PG 22:6_22:6

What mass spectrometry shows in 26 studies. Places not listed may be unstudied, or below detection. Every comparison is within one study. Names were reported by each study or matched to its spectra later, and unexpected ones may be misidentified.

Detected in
- liver (Mus musculus); 5 studies
- brain (Mus musculus); 2 studies
- ear skin (Mus musculus); 2 studies
- basal ganglia (Mus musculus); 2 studies
- cerebellum (Mus musculus); 2 studies
- cerebral cortex (Mus musculus); 2 studies
- hippocampus (Mus musculus); 2 studies
- hypothalamus (Mus musculus); 2 studies
- medulla (Mus musculus); 2 studies
- midbrain (Mus musculus); 2 studies
- olfactory bulb (Mus musculus); 2 studies
- pons (Mus musculus); 2 studies
- thalamus (Mus musculus); 2 studies
- 17CM98 cells (Canis lupus familiaris); 1 study
- Abram cells (Canis lupus familiaris); 1 study
- Angus cells (Canis lupus familiaris); 1 study
- Bliley cells (Canis lupus familiaris); 1 study
- C2 cells (Canis lupus familiaris); 1 study
- CML10C2 cells (Canis lupus familiaris); 1 study
- CML6M cells (Canis lupus familiaris); 1 study
- CMT12 cells (Canis lupus familiaris); 1 study
- CMT27 cells (Canis lupus familiaris); 1 study
- CTAC cells (Canis lupus familiaris); 1 study
- Cindy-HSA cells (Canis lupus familiaris); 1 study
- D17 cells (Canis lupus familiaris); 1 study
- DH82 cells (Canis lupus familiaris); 1 study
- Den-HSA cells (Canis lupus familiaris); 1 study
- Gracie cells (Canis lupus familiaris); 1 study
- HMPOS cells (Canis lupus familiaris); 1 study
- Kinsey cells (Canis lupus familiaris); 1 study
- McKinley cells (Canis lupus familiaris); 1 study
- Moresco cells (Canis lupus familiaris); 1 study
- Nike cells (Canis lupus familiaris); 1 study
- OS24 cells (Canis lupus familiaris); 1 study
- OSA8 cells (Canis lupus familiaris); 1 study
- PARKS cells (Canis lupus familiaris); 1 study
- STSA-1 cells (Canis lupus familiaris); 1 study
- Tyler1 cells (Canis lupus familiaris); 1 study
- Yamane cells (Canis lupus familiaris); 1 study
- skeletal muscle (Danio rerio); 1 study
- A375 cells (Homo sapiens); 1 study
- A549 cells (Homo sapiens); 1 study
- A549 cells (Homo sapiens with Rickettsia parkeri); 1 study
- hippocampus (Homo sapiens); 1 study
- left ventricle (Homo sapiens); 1 study
- U2OS cells (Homo sapiens); 1 study
- RCC4 cells (Homo sapiens); 1 study
- dorsolateral prefrontal cortex (Homo sapiens); 1 study
- MCF10A cells (Homo sapiens); 1 study
- adrenal gland (Mus musculus); 1 study
- brown adipose tissue (Mus musculus); 1 study
- eye (Mus musculus); 1 study
- feces (Mus musculus); 1 study
- kidney (Mus musculus); 1 study
- skeletal muscle (Mus musculus); 1 study
- small intestine (Mus musculus); 1 study
- testis (Mus musculus); 1 study
- white adipose tissue (Mus musculus); 1 study
- retina (Mus musculus); 1 study
- lung airways (Mus musculus); 1 study
- lung (Mus musculus); 1 study
- lung (Mus musculus with Mycobacterium tuberculosis); 1 study
- adipose tissue (Mus musculus); 1 study
- heart (Mus musculus); 1 study
- liver tumor (Mus musculus); 1 study
- kidney (Rattus norvegicus); 1 study
- lung (Rattus norvegicus); 1 study
- liver (Rattus norvegicus); 1 study
- optic tectum (Xenopus laevis); 1 study

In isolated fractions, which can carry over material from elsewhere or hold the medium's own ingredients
- heart, mitochondria (Mus musculus); 1 study

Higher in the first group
- vemurafenib-resistant vs parental — human A375 melanoma cells — 2.6x (n=4)
- pansteatitis vs healthy, in males — adipose tissue of wild-caught male Mozambique tilapia from Loskop Dam — 3.2x (n=9)
- 16 weeks vs 3 weeks old — cerebellum of male and female C57BL/6NCrl mice — 2.1x (n=16)
- Spade vs wild type at 10 weeks — ear skin of mice at 10 weeks of age — 6.3x (n=3)
- 12 weeks after Mycobacterium tuberculosis infection vs uninfected — lung of adult female BALB/c mice — 2.2x (n=5)
- 4 weeks after Mycobacterium tuberculosis infection vs uninfected — lung of adult female BALB/c mice — 1.8x (n=6)
- house dust mite sensitization vs saline, filtered air — microdissected lung airways of adult female BALB/c mice — 2.3x (n=8)
- house dust mite sensitization vs saline, filtered air — microdissected lung airways of adult male BALB/c mice — 2.2x (n=8)

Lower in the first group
- Fads2 knockout vs wild type — liver of 8-10 week old male C57BL/6J mice — 1.9x (n=3)
- omega-6/omega-3 ratio 10:1 vs 1:1 supplementation, in wild-type cells — human MCF-10A mammary epithelial cells — 3.3x (n=5)
- omega-6/omega-3 ratio 10:1 vs 1:1 supplementation, in PIK3CA H1047R/+ cells — human MCF-10A mammary epithelial cells — 2.6x (n=5)
- dimerizer (24 h) vs untreated — human U2OS osteosarcoma cells expressing Dmr-PERK — 1.9x (n=3)